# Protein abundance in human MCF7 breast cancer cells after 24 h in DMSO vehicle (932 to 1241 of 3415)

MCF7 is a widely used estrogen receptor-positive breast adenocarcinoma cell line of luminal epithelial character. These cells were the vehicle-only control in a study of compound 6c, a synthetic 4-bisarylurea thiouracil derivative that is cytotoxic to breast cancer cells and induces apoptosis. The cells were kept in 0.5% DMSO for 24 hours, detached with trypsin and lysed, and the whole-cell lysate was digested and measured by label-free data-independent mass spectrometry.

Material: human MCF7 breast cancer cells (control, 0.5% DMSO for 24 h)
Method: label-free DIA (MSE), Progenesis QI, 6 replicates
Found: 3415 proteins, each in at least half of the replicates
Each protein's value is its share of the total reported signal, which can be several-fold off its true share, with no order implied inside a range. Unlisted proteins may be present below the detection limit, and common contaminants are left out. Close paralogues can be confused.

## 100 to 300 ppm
symbol	name
ABCA5	Cholesterol transporter ABCA5
ABCC12	ATP-binding cassette sub-family C member 12
ABCC3	ATP-binding cassette sub-family C member 3
ABCE1	ATP-binding cassette sub-family E member 1
ABHD12	Lysophosphatidylserine lipase ABHD12
ABRACL	Costars family protein ABRACL
ACAA1	3-ketoacyl-CoA thiolase, peroxisomal
ACAD9	Complex I assembly factor ACAD9, mitochondrial
ACSL3	Fatty acid CoA ligase Acsl3
ACSM1	Acyl-coenzyme A synthetase ACSM1, mitochondrial
ACTBL2	Beta-actin-like protein 2
ACTR1A	Alpha-centractin
ADGRA2	Adhesion G protein-coupled receptor A2
ADI1	Acireductone dioxygenase
ADK	Adenosine kinase
ADRM1	Proteasomal ubiquitin receptor ADRM1
AGR3	Anterior gradient protein 3
AK3	GTP:AMP phosphotransferase AK3, mitochondrial
AKR1A1	Aldo-keto reductase family 1 member A1
AKR7A2/AKR7A3	Aflatoxin B1 aldehyde reductase member 2
ALCAM	CD166 antigen
ALDH9A1	4-trimethylaminobutyraldehyde dehydrogenase
ANK1	Ankyrin-1
ANKRD36	Ankyrin repeat domain-containing protein 36A
AP1G1	AP-1 complex subunit gamma-1
AP2A1	AP-2 complex subunit alpha-1
AP2A2	AP-2 complex subunit alpha-2
AP3B2	AP-3 complex subunit beta-2
ARHGDIG	Rho GDP-dissociation inhibitor 3
ARHGEF9	Rho guanine nucleotide exchange factor 9
ARL6IP1	ADP-ribosylation factor-like protein 6-interacting protein 1
ARMC3	Armadillo repeat-containing protein 3
ARMT1	Damage-control phosphatase ARMT1
ARPC1B	Actin-related protein 2/3 complex subunit 1B
ASMTL	Probable bifunctional dTTP/UTP pyrophosphatase/methyltransferase protein
ATAD3C	ATPase family AAA domain-containing protein 3C
ATF7IP2	Activating transcription factor 7-interacting protein 2
ATP6V1F	V-type proton ATPase subunit F
BCLAF1	Bcl-2-associated transcription factor 1
BMPR2	Bone morphogenetic protein receptor type-2
BTF3L4	Transcription factor BTF3 homolog 4
CAPZA2	F-actin-capping protein subunit alpha-2
CAST	Calpastatin
CBR1	Carbonyl reductase [NADPH] 1
CBR3	Carbonyl reductase [NADPH] 3
CBX5	Chromobox protein homolog 5
CCDC146	Coiled-coil domain-containing protein 146
CCDC65	Dynein regulatory complex subunit 2
CCDC88A	Girdin
CCDC88C	Protein Daple
CD81	CD81 antigen
CDIPT	CDP-diacylglycerol--inositol 3-phosphatidyltransferase
CEPT1	Choline/ethanolaminephosphotransferase 1
CFAP43	Cilia- and flagella-associated protein 43
CFAP65	Cilia- and flagella-associated protein 65
CHCHD3	MICOS complex subunit MIC19
CHD1L	Chromodomain-helicase-DNA-binding protein 1-like
CHMP2A	Charged multivesicular body protein 2a
CIT	Citron Rho-interacting kinase
CKMT1A	Creatine kinase U-type, mitochondrial
CLINT1	Clathrin interactor 1
CMAHP	Inactive cytidine monophosphate-N-acetylneuraminic acid hydroxylase
CMPK1	UMP-CMP kinase
CNTLN	Centlein
COL14A1	Collagen alpha-1(XIV) chain
COPE	Coatomer subunit epsilon
CPEB4	Cytoplasmic polyadenylation element-binding protein 4
CRIP2	Cysteine-rich protein 2
CSTF1	Cleavage stimulation factor subunit 1
CTNND1	Catenin delta-1
CTPS1	CTP synthase 1
CTTNBP2	Cortactin-binding protein 2
CYB5A	Cytochrome b5
DDX23	Probable ATP-dependent RNA helicase DDX23
DIAPH1	Protein diaphanous homolog 1
DLST	Dihydrolipoyllysine-residue succinyltransferase component of 2-oxoglutarate dehydrogenase complex, mitochondrial
DNAAF5	Dynein axonemal assembly factor 5
DNAJC9	DnaJ homolog subfamily C member 9
DNM1	Dynamin-1
DOCK9	Dedicator of cytokinesis protein 9
DYNC1LI1	Cytoplasmic dynein 1 light intermediate chain 1
DZIP3	E3 ubiquitin-protein ligase DZIP3
ECPAS	Proteasome adapter and scaffold protein ECM29
EDC4	Enhancer of mRNA-decapping protein 4
EIF2B5	Translation initiation factor eIF2B subunit epsilon
EIF3D	Eukaryotic translation initiation factor 3 subunit D
EIF3G	Eukaryotic translation initiation factor 3 subunit G
EIF3J	Eukaryotic translation initiation factor 3 subunit J
EIF4B	Eukaryotic translation initiation factor 4B
EIF5B	Eukaryotic translation initiation factor 5B
EMC2	ER membrane protein complex subunit 2
EMD	Emerin
EML6	Echinoderm microtubule-associated protein-like 6
ENO2	Gamma-enolase
EPHA6	Ephrin type-A receptor 6
ERLIN1	Erlin-1
ERO1A	ERO1-like protein alpha
ESRP1	Epithelial splicing regulatory protein 1
FAP	Prolyl endopeptidase FAP
FARSA	Phenylalanine--tRNA ligase alpha subunit
FGGY	FGGY carbohydrate kinase domain-containing protein
FHAD1	Forkhead-associated domain-containing protein 1
FUT8	Alpha-(1,6)-fucosyltransferase
FXR1	RNA-binding protein FXR1
GABRG1	Gamma-aminobutyric acid receptor subunit gamma-1
GARRE1	Granule associated Rac and RHOG effector protein 1
GBF1	Golgi-specific brefeldin A-resistance guanine nucleotide exchange factor 1
GCSH	Glycine cleavage system H protein, mitochondrial
GDA	Guanine deaminase
GFM1	Elongation factor G, mitochondrial
GIGYF2	GRB10-interacting GYF protein 2
GLG1	Golgi apparatus protein 1
GLI2	Zinc finger protein GLI2
GLRX3	Glutaredoxin-3
GOLGA5	Golgin subfamily A member 5
GPD1L	Glycerol-3-phosphate dehydrogenase 1-like protein
GRN	Progranulin
GRPEL1	GrpE protein homolog 1, mitochondrial
GSR	Glutathione reductase, mitochondrial
GTPBP4	GTP-binding protein 4
HARS1	Histidine--tRNA ligase, cytoplasmic
HDAC1	Histone deacetylase 1
HDGF	Hepatoma-derived growth factor
HDLBP	High density lipoprotein binding protein (Vigilin)_ isoform CRA_a
HEATR6	HEAT repeat-containing protein 6
HMBS	Porphobilinogen deaminase
HMOX2	Heme oxygenase 2
HNRNPA1L3	Heterogeneous nuclear ribonucleoprotein A1-like 3
HSDL2	Hydroxysteroid dehydrogenase-like protein 2
IARS1	Isoleucine--tRNA ligase, cytoplasmic
IDI1	Isopentenyl-diphosphate Delta-isomerase 1
ILK	Scaffold protein ILK
INPP5B	Type II inositol 1,4,5-trisphosphate 5-phosphatase
IQCH	IQ domain-containing protein H
IRAK1	Interleukin-1 receptor-associated kinase 1
ISG15	Ubiquitin-like protein ISG15
ITGAL	Integrin alpha-L
KAT2A	Histone acetyltransferase KAT2A
KHDRBS1	KH domain-containing, RNA-binding, signal transduction-associated protein 1
KHSRP	Far upstream element-binding protein 2
KIAA0319	Dyslexia-associated protein KIAA0319
KIF16B	Kinesin-like protein KIF16B
KIF23	Kinesin-like protein KIF23
KPNA6	Importin subunit alpha-7
KRR1	KRR1 small subunit processome component homolog
KTN1	Kinectin
KYNU	Kynureninase
LETM1	Mitochondrial proton/calcium exchanger protein
LIN7C	Protein lin-7 homolog C
LLGL2	LLGL scribble cell polarity complex component 2
LPCAT1	Lysophosphatidylcholine acyltransferase 1
LRRFIP2	Leucine-rich repeat flightless-interacting protein 2
LRRIQ1	Leucine-rich repeat- and IQ domain-containing protein 1
LSM2	U6 snRNA-associated Sm-like protein LSm2
LSM4	U6 snRNA-associated Sm-like protein LSm4
LSS	Lanosterol synthase
MADD	MAP kinase-activating death domain protein
MAP3K10	Mitogen-activated protein kinase kinase kinase 10
MAPK1	Mitogen-activated protein kinase 1
MARCKSL1	MARCKS-related protein
MAT2B	Methionine adenosyltransferase 2 subunit beta
MBOAT7	Membrane-bound acylglycerophosphatidylinositol O-acyltransferase MBOAT7
MCM10	Protein MCM10 homolog
MCM4	DNA replication licensing factor MCM4
ME1	NADP-dependent malic enzyme
MLPH	Melanophilin
MSI2	RNA-binding protein Musashi homolog 2
MTDH	Protein LYRIC
MTR	Methionine synthase
MTX2	Metaxin-2
MYH1	Myosin-1
MYO5A	Unconventional myosin-Va
MYO5B	Unconventional myosin-Vb
NAGK	N-acetyl-D-glucosamine kinase
NAMPT	Nicotinamide phosphoribosyltransferase
NAXE	NAD(P)H-hydrate epimerase
NCBP1	Nuclear cap-binding protein subunit 1
NDUFA8	NADH dehydrogenase [ubiquinone] 1 alpha subcomplex subunit 8
NDUFB11	NADH dehydrogenase [ubiquinone] 1 beta subcomplex subunit 11, mitochondrial
NDUFS3	NADH dehydrogenase [ubiquinone] iron-sulfur protein 3, mitochondrial
NIT2	Omega-amidase NIT2
NMD3	60S ribosomal export protein NMD3
NPEPL1	Probable aminopeptidase NPEPL1
NRBP1	Nuclear receptor-binding protein
NSF	Vesicle-fusing ATPase
NSUN2	RNA cytosine C(5)-methyltransferase NSUN2
NUP133	Nuclear pore complex protein Nup133
NUP93	Nuclear pore complex protein Nup93
OLA1	Obg-like ATPase 1
OSBPL3	Oxysterol-binding protein-related protein 3
P4HA2	Prolyl 4-hydroxylase subunit alpha-2
PAFAH1B2	Platelet-activating factor acetylhydrolase IB subunit alpha2
PAK2	Serine/threonine-protein kinase PAK 2
PARP1	Poly [ADP-ribose] polymerase 1
PBDC1	Protein PBDC1
PCIF1	mRNA (2'-O-methyladenosine-N(6)-)-methyltransferase
PEA15	Astrocytic phosphoprotein PEA-15
PFDN5	Prefoldin subunit 5
PGM2	Phosphopentomutase
PLBD2	Putative phospholipase B-like 2
PLCB4	1-phosphatidylinositol 4,5-bisphosphate phosphodiesterase beta-4
PMM2	Phosphomannomutase 2
PMPCA	Mitochondrial-processing peptidase subunit alpha
PMS1	PMS1 protein homolog 1
PNPT1	Polyribonucleotide nucleotidyltransferase 1, mitochondrial
POTED	POTE ankyrin domain family member D
PPEF2	Serine/threonine-protein phosphatase with EF-hands 2
PPP6C	Serine/threonine-protein phosphatase 6 catalytic subunit
PPP6R3	Serine/threonine-protein phosphatase 6 regulatory subunit 3
PREX2	Phosphatidylinositol 3,4,5-trisphosphate-dependent Rac exchanger 2 protein
PRKD3/PRKD1	Serine/threonine-protein kinase D3
PRKDC	DNA-dependent protein kinase catalytic subunit
PRRC1	Protein PRRC1
PYCARD	Apoptosis-associated speck-like protein containing a CARD
QARS1	Glutamine--tRNA ligase
RAB21	Ras-related protein Rab-21
RAB35	Ras-related protein Rab-35
RAB3D	Ras-related protein Rab-3D
RAP2B	Ras-related protein Rap-2b
RBBP7	Histone-binding protein RBBP7
RBM4	RNA-binding protein 4
RC3H1	Roquin-1
RGPD4	RanBP2-like and GRIP domain-containing protein 4
RGPD5/RGPD8	RANBP2-like and GRIP domain-containing protein 5/6
RHOA	Transforming protein RhoA
RHPN1	Rhophilin-1
RHPN2	Rhophilin-2
RO60	RNA-binding protein RO60
RPGR	X-linked retinitis pigmentosa GTPase regulator
RPL10A	Large ribosomal subunit protein uL1
RPL11	Large ribosomal subunit protein uL5
RPL27	Large ribosomal subunit protein eL27
RPL29	Large ribosomal subunit protein eL29
RRM2	Ribonucleoside-diphosphate reductase subunit M2
RRM2B	Ribonucleoside-diphosphate reductase subunit M2 B
RRS1	Ribosome biogenesis regulatory protein homolog
S100A14	Protein S100-A14
SAE1	SUMO-activating enzyme subunit 1
SART3	Spliceosome associated factor 3, U4/U6 recycling protein
SCP2	Sterol carrier protein 2
SCRIB	Protein scribble homolog
SDCBP	Syntenin-1
SEC23B	Protein transport protein Sec23B
SEC31A	Protein transport protein Sec31A
SEL1L3	Protein sel-1 homolog 3
SELENOI	Ethanolaminephosphotransferase 1
SEPTIN2	Septin-2
SERPINB6	Serpin B6
SF1	Splicing factor 1
SH3BGRL	Adapter SH3BGRL
SH3GLB2	Endophilin-B2
SH3PXD2B	SH3 and PX domain-containing protein 2B
SLC3A2	Amino acid transporter heavy chain SLC3A2
SLK	STE20-like serine/threonine-protein kinase
SMC2	Structural maintenance of chromosomes protein 2
SMC3	Structural maintenance of chromosomes protein 3
SNRPB/SNRPN	Small nuclear ribonucleoprotein-associated proteins B and B'
SNRPB2	U2 small nuclear ribonucleoprotein B''
SNRPD2	Small nuclear ribonucleoprotein Sm D2
SNX12	Sorting nexin-12
SNX27	Sorting nexin-27
SNX6	Sorting nexin-6
SPR	Sepiapterin reductase
SRI	Sorcin
SRP54	Signal recognition particle subunit SRP54
SRP68	Signal recognition particle subunit SRP68
SSR4	Translocon-associated protein subunit delta
SSUH2	Protein SSUH2 homolog
STXBP3	Syntaxin-binding protein 3
SUCLG1	Succinate--CoA ligase [ADP/GDP-forming] subunit alpha, mitochondrial
SURF1	Surfeit locus protein 1
SURF4	Surfeit locus protein 4
SYAP1	Synapse-associated protein 1
SYNGAP1	Ras/Rap GTPase-activating protein SynGAP
TBCB	Tubulin-folding cofactor B
TIAM1	Rho guanine nucleotide exchange factor TIAM1
TMED7	Transmembrane emp24 domain-containing protein 7
TMEM43	Transmembrane protein 43
TMPO	Lamina-associated polypeptide 2, isoform alpha
TNPO3	Transportin-3
TNRC6A	Trinucleotide repeat-containing gene 6A protein
TOMM22	Mitochondrial import receptor subunit TOM22 homolog
TPT1	Translationally-controlled tumor protein
TRAF5	TNF receptor-associated factor 5
TRIM3	Tripartite motif-containing protein 3
TRMT112	Multifunctional methyltransferase subunit TRM112-like protein
TSHZ3	Teashirt homolog 3
TSTD1	Thiosulfate:glutathione sulfurtransferase
TTC7A	Tetratricopeptide repeat protein 7A
UBQLN4	Ubiquilin-4
UGGT1	UDP-glucose:glycoprotein glucosyltransferase 1
UPF1	Regulator of nonsense transcripts 1
UQCRH/UQCRHL	Cytochrome b-c1 complex subunit 6, mitochondrial
USP53	Ubiquitin carboxyl-terminal hydrolase 53
VAT1	Synaptic vesicle membrane protein VAT-1 homolog
VAV2	Guanine nucleotide exchange factor VAV2
VBP1	Prefoldin subunit 3
VCPIP1	Deubiquitinating protein VCPIP1
VMP1	Vacuole membrane protein 1
VPS35	Vacuolar protein sorting-associated protein 35
VWA8	von Willebrand factor A domain-containing protein 8
YARS1	Tyrosine--tRNA ligase, cytoplasmic
ZBTB38	Zinc finger and BTB domain-containing protein 38
ZC3H18	Zinc finger CCCH domain-containing protein 18
ZMYM4	Zinc finger MYM-type protein 4
ZNF106	Zinc finger protein 106
ZNF287	Zinc finger protein 287
ZNF536	Zinc finger protein 536
ZNF571	Zinc finger protein 571
ZNF827	Zinc finger protein 827